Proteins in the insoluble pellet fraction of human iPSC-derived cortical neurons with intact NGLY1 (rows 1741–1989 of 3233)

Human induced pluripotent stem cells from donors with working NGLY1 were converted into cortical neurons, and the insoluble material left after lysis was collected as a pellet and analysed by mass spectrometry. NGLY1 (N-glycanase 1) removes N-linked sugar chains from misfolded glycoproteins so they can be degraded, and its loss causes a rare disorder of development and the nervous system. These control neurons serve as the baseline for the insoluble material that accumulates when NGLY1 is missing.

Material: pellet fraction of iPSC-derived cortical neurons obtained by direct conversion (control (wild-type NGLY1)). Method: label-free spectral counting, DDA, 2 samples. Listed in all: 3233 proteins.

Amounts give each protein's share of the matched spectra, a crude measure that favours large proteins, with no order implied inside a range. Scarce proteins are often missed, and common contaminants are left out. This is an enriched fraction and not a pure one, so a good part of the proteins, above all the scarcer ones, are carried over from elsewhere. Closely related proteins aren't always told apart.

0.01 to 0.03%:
gene_name,protein,annotated_in
ABHD6,Monoacylglycerol lipase ABHD6,late endosome membrane and lysosome
ACADS,"Short-chain specific acyl-CoA dehydrogenase, mitochondrial",mitochondrion
ACTBL2,Beta-actin-like protein 2,cytoplasm and cytoskeleton
ACTL6A,Actin-like protein 6A,nucleus
ADRM1,Proteasomal ubiquitin receptor ADRM1,cytoplasm and nucleus
AGAP1,"Arf-GAP with GTPase, ANK repeat and PH domain-containing protein 1",cytoplasm
ALDH1A1,Aldehyde dehydrogenase 1A1,cytoplasm and cytosol
ANP32B,Acidic leucine-rich nuclear phosphoprotein 32 family member B,nucleus and cytoplasm
AP1G1,AP-1 complex subunit gamma-1,Golgi and cytoplasmic vesicle
AP2S1,AP-2 complex subunit sigma,cell membrane and membrane
ARL2,ADP-ribosylation factor-like protein 2,mitochondrion and cytoplasm
ARMC6,Armadillo repeat-containing protein 6,
ARPC5,Actin-related protein 2/3 complex subunit 5,cytoplasm and cytoskeleton
ATG3,Ubiquitin-like-conjugating enzyme ATG3,cytoplasm
ATG4B,Cysteine protease ATG4B,cytoplasm and cytosol
ATP5MK,"ATP synthase F(0) complex subunit k, mitochondrial",mitochondrion
ATP6V1G2,V-type proton ATPase subunit G 2,melanosome and cytoplasmic vesicle
AUH,"Methylglutaconyl-CoA hydratase, mitochondrial",mitochondrion
BAX,Apoptosis regulator BAX,mitochondrion and cytoplasm
BDH2,Dehydrogenase/reductase SDR family member 6,cytoplasm
BIN1,Myc box-dependent-interacting protein 1,nucleus and cytoplasm
BRSK2,Serine/threonine-protein kinase BRSK2,cytoplasm and cytoskeleton
C1QTNF4,Complement C1q tumor necrosis factor-related protein 4,secreted
C8orf82,UPF0598 protein C8orf82,
CAMK2D,Calcium/calmodulin-dependent protein kinase type II subunit delta,cell membrane and sarcolemma
CDK1,Cyclin-dependent kinase 1,nucleus and cytoplasm
CELF2,CUGBP Elav-like family member 2,nucleus and cytoplasm
CEP41,Centrosomal protein of 41 kDa,cytoplasm and cytoskeleton
CFAP20,Cilia- and flagella-associated protein 20,nucleus and cytoplasm
CHN1,N-chimaerin,
CIAO1,Probable cytosolic iron-sulfur protein assembly protein CIAO1,cytoplasm
CIAPIN1,Anamorsin,cytoplasm and nucleus
CLPP,"ATP-dependent Clp protease proteolytic subunit, mitochondrial",mitochondrion
CLPTM1L,Lipid scramblase CLPTM1L,endoplasmic reticulum
COPS7B,COP9 signalosome complex subunit 7b,cytoplasm and nucleus
COPS8,COP9 signalosome complex subunit 8,cytoplasm and nucleus
COX5B,"Cytochrome c oxidase subunit 5B, mitochondrial",mitochondrion
CPD,Carboxypeptidase D,cell membrane
CPSF2,Cleavage and polyadenylation specificity factor subunit 2,nucleus
CPSF7,Cleavage and polyadenylation specificity factor subunit 7,nucleus and cytoplasm
CSNK1E,Casein kinase I isoform epsilon,cytoplasm and nucleus
CYB5B,Cytochrome b5 type B,mitochondrion
CYCS,Cytochrome c,mitochondrion
DCAKD,Dephospho-CoA kinase domain-containing protein,
DDT,D-dopachrome decarboxylase,cytoplasm
DDX24,ATP-dependent RNA helicase DDX24,cytoplasm and nucleus
DDX52,Probable ATP-dependent RNA helicase DDX52,nucleus and nucleolus
DHCR7,7-dehydrocholesterol reductase,endoplasmic reticulum
DHRS7B,Dehydrogenase/reductase SDR family member 7B,endoplasmic reticulum
DHX38,Pre-mRNA-splicing factor ATP-dependent RNA helicase PRP16,nucleus
DIP2B,Disco-interacting protein 2 homolog B,cell projection and dendrite
DNAJB6,DnaJ homolog subfamily B member 6,cytoplasm and perinuclear region
DNAJC19,Mitochondrial import inner membrane translocase subunit TIM14,mitochondrion
DNAJC3,DnaJ homolog subfamily C member 3,endoplasmic reticulum
DNAJC5,DnaJ homolog subfamily C member 5,cytoplasm and cytosol
DOCK6,Dedicator of cytokinesis protein 6,cytoplasm and perinuclear region
DTD1,D-aminoacyl-tRNA deacylase 1,nucleus and cytoplasm
DYNLT1,Dynein light chain Tctex-type 1,Golgi and cytoplasm
ECI1,"Enoyl-CoA delta isomerase 1, mitochondrial",mitochondrion
EEFSEC,Selenocysteine-specific elongation factor,cytoplasm and nucleus
EIF2B5,Translation initiation factor eIF2B subunit epsilon,cytoplasm and cytosol
EIF6,Eukaryotic translation initiation factor 6,cytoplasm and nucleus
ELAVL2,ELAV-like protein 2,
EMC3,ER membrane protein complex subunit 3,endoplasmic reticulum
EMC7,Endoplasmic reticulum membrane protein complex subunit 7,endoplasmic reticulum
EMD,Emerin,nucleus
ENO3,Beta-enolase,cytoplasm
EPB41L5,Band 4.1-like protein 5,cytoplasm and cell junction
EPN1,Epsin-1,cytoplasm and cell membrane
ERH,Enhancer of rudimentary homolog,nucleus
ERLIN1,Erlin-1,endoplasmic reticulum
EWSR1,RNA-binding protein EWS,nucleus and cytoplasm
FAHD2A,"Oxaloacetate tautomerase FAHD2A, mitochondrial",mitochondrion
FECH,"Ferrochelatase, mitochondrial",mitochondrion
FKBP1A,Peptidyl-prolyl cis-trans isomerase FKBP1A,cytoplasm and cytosol
FKBP3,Peptidyl-prolyl cis-trans isomerase FKBP3,nucleus
FOXRED1,FAD-dependent oxidoreductase domain-containing protein 1,mitochondrion
FTL,Ferritin light chain,cytoplasmic vesicle and autophagosome
GBA1,Lysosomal acid glucosylceramidase,lysosome
GEMIN4,Gem-associated protein 4,cytoplasm and nucleus
GET4,Golgi to ER traffic protein 4 homolog,cytoplasm and cytosol
GFUS,GDP-L-fucose synthase,
GIT1,ARF GTPase-activating protein GIT1,cytoplasm and synapse
GLOD4,Glyoxalase domain-containing protein 4,mitochondrion
GMDS,"GDP-mannose 4,6 dehydratase",
GMIP,GEM-interacting protein,
GNAZ,Guanine nucleotide-binding protein G(z) subunit alpha,membrane
GNPAT,Dihydroxyacetone phosphate acyltransferase,peroxisome
GOLPH3,Golgi phosphoprotein 3,Golgi and mitochondrion
GPM6A,Neuronal membrane glycoprotein M6-a,cell membrane and cell projection
GSK3A,Glycogen synthase kinase-3 alpha,
GSTZ1,Maleylacetoacetate isomerase,cytoplasm
GUK1,Guanylate kinase,photoreceptor inner segment and cytoplasm
H2AC4/H2AC25,Histone H2A type 1-B/E,nucleus and chromosome
H2BC17/H2BC3/H2BC21,Histone H2B type 1-O,nucleus and chromosome
HIP1,Huntingtin-interacting protein 1,cytoplasm and nucleus
HK2,Hexokinase-2,mitochondrion and cytoplasm
HMGB3,High mobility group protein B3,nucleus and chromosome
HMGCL,"Hydroxymethylglutaryl-CoA lyase, mitochondrial",mitochondrion and peroxisome
HNRNPAB,Heterogeneous nuclear ribonucleoprotein A/B,nucleus and cytoplasm
HOMER3,Homer protein homolog 3,cytoplasm and postsynaptic density
HPCA,Neuron-specific calcium-binding protein hippocalcin,cytoplasm and cytosol
HPRT1,Hypoxanthine-guanine phosphoribosyltransferase,cytoplasm
HSD17B7,3-keto-steroid reductase/17-beta-hydroxysteroid dehydrogenase 7,endoplasmic reticulum
IGSF3,Immunoglobulin superfamily member 3,membrane
IMPA1,Inositol monophosphatase 1,cytoplasm
ITPR2,"Inositol 1,4,5-trisphosphate-gated calcium channel ITPR2",endoplasmic reticulum and cytoplasmic vesicle
KATNB1,Katanin p80 WD40 repeat-containing subunit B1,cytoplasm and cytoskeleton
KCTD12,BTB/POZ domain-containing protein KCTD12,presynaptic cell membrane and postsynaptic cell membrane
KIF3B,Kinesin-like protein KIF3B,cytoplasm and cytoskeleton
KSR1,Kinase suppressor of Ras 1,cytoplasm and membrane
L2HGDH,"L-2-hydroxyglutarate dehydrogenase, mitochondrial",mitochondrion
LANCL2,LanC-like protein 2,nucleus and cytoplasm
LDAH,Lipid droplet-associated hydrolase,lipid droplet and endoplasmic reticulum
LDB1,LIM domain-binding protein 1,nucleus
LEMD2,LEM domain-containing protein 2,nucleus and cytoplasm
LSM4,U6 snRNA-associated Sm-like protein LSm4,nucleus
MAP1LC3B2/MAP1LC3B,Microtubule-associated protein 1 light chain 3 beta 2,cytoplasmic vesicle and autophagosome membrane
MARK2,Serine/threonine-protein kinase MARK2,cell membrane and cytoplasm
MCCC1,"Methylcrotonoyl-CoA carboxylase subunit alpha, mitochondrial",mitochondrion
MGST1,Microsomal glutathione S-transferase 1,endoplasmic reticulum and mitochondrion
MID1,E3 ubiquitin-protein ligase Midline-1,cytoplasm and cytoskeleton
MIF,Macrophage migration inhibitory factor,secreted and cytoplasm
MORC2,ATPase MORC2,nucleus and cytoplasm
MRPL12,Large ribosomal subunit protein bL12m,mitochondrion
MRPL17,Large ribosomal subunit protein bL17m,mitochondrion
MRPL22,Large ribosomal subunit protein uL22m,mitochondrion
MRPL23,Large ribosomal subunit protein uL23m,mitochondrion
MRPL27,Large ribosomal subunit protein bL27m,mitochondrion
MRPL39,Large ribosomal subunit protein mL39,mitochondrion
MRPL41,Large ribosomal subunit protein mL41,mitochondrion
MRPS17,Small ribosomal subunit protein uS17m,mitochondrion
MRPS30,Large ribosomal subunit protein mL65,mitochondrion
MRPS6,Small ribosomal subunit protein bS6m,mitochondrion
MTFR1L,Mitochondrial fission regulator 1-like,mitochondrion
MVD,Diphosphomevalonate decarboxylase,cytoplasm
NAXD,ATP-dependent (S)-NAD(P)H-hydrate dehydratase,mitochondrion
NBEA,Neurobeachin,cytoplasm and membrane
NDUFA13,NADH dehydrogenase [ubiquinone] 1 alpha subcomplex subunit 13,mitochondrion and nucleus
NDUFA6,NADH dehydrogenase [ubiquinone] 1 alpha subcomplex subunit 6,mitochondrion
NDUFAF4,NADH dehydrogenase [ubiquinone] 1 alpha subcomplex assembly factor 4,mitochondrion and membrane
NDUFB4,NADH dehydrogenase [ubiquinone] 1 beta subcomplex subunit 4,mitochondrion
NDUFB7,NADH dehydrogenase [ubiquinone] 1 beta subcomplex subunit 7,mitochondrion
NDUFC2,NADH dehydrogenase [ubiquinone] 1 subunit C2,mitochondrion
NDUFS6,"NADH dehydrogenase [ubiquinone] iron-sulfur protein 6, mitochondrial",mitochondrion
NFS1,Cysteine desulfurase,mitochondrion and cytoplasm
NOC4L,Nucleolar complex protein 4 homolog,nucleus and nucleolus
NOL6,Nucleolar protein 6,nucleus and nucleolus
NRBP1,Nuclear receptor-binding protein,cytoplasm and cell cortex
NRM,Nurim,nucleus
NT5C2,Cytosolic purine 5'-nucleotidase,cytoplasm and cytosol
NTPCR,Cancer-related nucleoside-triphosphatase,
NUDT16L1,Tudor-interacting repair regulator protein,nucleus
NUP62,Nuclear pore glycoprotein p62,nucleus and nuclear pore complex
OSBPL9,Oxysterol-binding protein-related protein 9,late endosome membrane and Golgi
P3H1,Prolyl 3-hydroxylase 1,endoplasmic reticulum and secreted
PACS1,Phosphofurin acidic cluster sorting protein 1,Golgi
PDPK1,3-phosphoinositide-dependent protein kinase 1,cytoplasm and nucleus
PDXDC1,Pyridoxal-dependent decarboxylase domain-containing protein 1,
PFDN5,Prefoldin subunit 5,nucleus and cytoplasm
PFN2,Profilin-2,cytoplasm and cytoskeleton
PHIP,PH-interacting protein,nucleus
PIGK,GPI-anchor transamidase,endoplasmic reticulum
PIP4P1,"Type 1 phosphatidylinositol 4,5-bisphosphate 4-phosphatase",late endosome membrane and lysosome
PITPNB,Phosphatidylinositol transfer protein beta isoform,Golgi and endoplasmic reticulum
PLPBP,Pyridoxal phosphate homeostasis protein,
PLXNB2,Plexin-B2,cell membrane
POLR2A,DNA-directed RNA polymerase II subunit RPB1,nucleus and cytoplasm
PPIG,Peptidyl-prolyl cis-trans isomerase G,nucleus
PPP2R5B,Serine/threonine-protein phosphatase 2A 56 kDa regulatory subunit beta isoform,cytoplasm
PRKAA1,5'-AMP-activated protein kinase catalytic subunit alpha-1,cytoplasm and nucleus
PRP4K,Serine/threonine-protein kinase PRP4 homolog,nucleus and chromosome
PRUNE1,Exopolyphosphatase PRUNE1,cytoplasm and nucleus
PSMD5,26S proteasome non-ATPase regulatory subunit 5,
PTPN23,Tyrosine-protein phosphatase non-receptor type 23,nucleus and cytoplasm
PUM3,Pumilio homolog 3,nucleus and nucleolus
RAB2B,Ras-related protein Rab-2B,cell membrane and endoplasmic reticulum
RAB33A,Ras-related protein Rab-33A,cell membrane
RAB3C,Ras-related protein Rab-3C,cell membrane
RAB8B,Ras-related protein Rab-8B,cell membrane and cytoplasmic vesicle
RAI14,Ankycorbin,cytoplasm and cytoskeleton
RAP1A,Ras-related protein Rap-1A,cell membrane and cytoplasm
RASA1,Ras GTPase-activating protein 1,cytoplasm
RBM28,RNA-binding protein 28,nucleus and nucleolus
RFC5,Replication factor C subunit 5,nucleus
RIMOC1,RAB7A-interacting MON1-CCZ1 complex subunit 1,cytoplasm and cytosol
RNPEP,Aminopeptidase B,secreted
RPA2,Replication protein A 32 kDa subunit,nucleus and pml body
RPL36,Large ribosomal subunit protein eL36,cytoplasm and cytosol
RRAGA,Ras-related GTP-binding protein A,cytoplasm and nucleus
RRAS2,Ras-related protein R-Ras2,cell membrane and Golgi
RRM1,Ribonucleoside-diphosphate reductase large subunit,cytoplasm
RUSF1,RUS family member 1,membrane
SBDS,Ribosome maturation protein SBDS,cytoplasm and nucleus
SDCBP,Syntenin-1,cell junction and focal adhesion
SEC11A,Signal peptidase complex catalytic subunit SEC11A,endoplasmic reticulum
SEC23B,Protein transport protein Sec23B,cytoplasmic vesicle and copii-coated vesicle membrane
SEC24C,Protein transport protein Sec24C,cytoplasmic vesicle and copii-coated vesicle membrane
SIGMAR1,Sigma non-opioid intracellular receptor 1,nucleus and cytoplasmic vesicle
SLC2A1,"Solute carrier family 2, facilitated glucose transporter member 1",cell membrane and melanosome
SMAD2,Mothers against decapentaplegic homolog 2,cytoplasm and nucleus
SMPD3,Sphingomyelin phosphodiesterase 3,Golgi and cell membrane
SMPD4,Sphingomyelin phosphodiesterase 4,endoplasmic reticulum and Golgi
SNRPD2,Small nuclear ribonucleoprotein Sm D2,cytoplasm and cytosol
SON,Protein SON,nucleus
SPIN1,Spindlin-1,nucleus and nucleolus
SPOCK1,Testican-1,secreted and extracellular space
SPOCK3,Testican-3,secreted and extracellular space
SRGAP3,SLIT-ROBO Rho GTPase-activating protein 3,
STAT1,Signal transducer and activator of transcription 1-alpha/beta,cytoplasm and nucleus
STAU2,Double-stranded RNA-binding protein Staufen homolog 2,cytoplasm and nucleus
STK24,Serine/threonine-protein kinase 24,cytoplasm and nucleus
STRBP,Spermatid perinuclear RNA-binding protein,cytoplasm
STRIP1,Striatin-interacting protein 1,cytoplasm
STUB1,E3 ubiquitin-protein ligase CHIP,cytoplasm and nucleus
SUMF2,Inactive C-alpha-formylglycine-generating enzyme 2,endoplasmic reticulum
SYN2,Synapsin-2,synapse
THOC2,THO complex subunit 2,nucleus and cytoplasm
TIAL1,Nucleolysin TIAR,nucleus and cytoplasm
TMED1,Transmembrane emp24 domain-containing protein 1,cell membrane and endoplasmic reticulum
TMED5,Transmembrane emp24 domain-containing protein 5,endoplasmic reticulum and Golgi
TMEM11,"Transmembrane protein 11, mitochondrial",mitochondrion
TMEM126A,Transmembrane protein 126A,mitochondrion
TMEM35A,Novel acetylcholine receptor chaperone,peroxisome and cytoplasmic vesicle
TMOD2,Tropomodulin-2,cytoplasm and cytoskeleton
TNC,Tenascin,secreted and extracellular space
TNPO2,Transportin-2,cytoplasm and nucleus
TPD52L2,Tumor protein D54,
TPP1,Tripeptidyl-peptidase 1,lysosome and melanosome
TPR,Nucleoprotein TPR,nucleus and nuclear pore complex
TSC2,Tuberin,lysosome and cytoplasm
TSG101,Tumor susceptibility gene 101 protein,cytoplasm and early endosome membrane
TST,Thiosulfate sulfurtransferase,mitochondrion
TTC28,Tetratricopeptide repeat protein 28,cytoplasm and cytoskeleton
TUBA1C,Tubulin alpha-1C chain,cytoplasm and cytoskeleton
TXNDC17,Thioredoxin domain-containing protein 17,cytoplasm
UBA5,Ubiquitin-like modifier-activating enzyme 5,cytoplasm and nucleus
UBE2D3,Ubiquitin-conjugating enzyme E2 D3,cell membrane and endosome membrane
UFC1,Ubiquitin-fold modifier-conjugating enzyme 1,
UNC45A,Protein unc-45 homolog A,cytoplasm and perinuclear region
UROD,Uroporphyrinogen decarboxylase,cytoplasm and cytosol
VAMP2,Vesicle-associated membrane protein 2,cytoplasmic vesicle and secretory vesicle
WRNIP1,ATPase WRNIP1,nucleus and cytoplasm
XAB2,Pre-mRNA-splicing factor SYF1,nucleus
XPR1,Solute carrier family 53 member 1,cell membrane
XRCC1,DNA repair protein XRCC1,nucleus and chromosome
ZMYND8,MYND-type zinc finger-containing chromatin reader ZMYND8,nucleus and chromosome
ZNF326,DBIRD complex subunit ZNF326,nucleus
ZNF638,Zinc finger protein 638,nucleus